== Bos taurus CLASP1 – CLIP-associating protein 1 ==

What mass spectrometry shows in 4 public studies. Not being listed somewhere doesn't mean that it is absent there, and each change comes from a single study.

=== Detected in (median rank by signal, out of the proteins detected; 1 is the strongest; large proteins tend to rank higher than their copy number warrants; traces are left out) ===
arcuate nucleus [rank 850 of 4300 (1 study)]
testis [rank 1800 of 4400 (1 study)]
cumulus cells [rank 1300 of 2100 (1 study)]
granulosa cells [rank 2500 of 4100 (1 study)]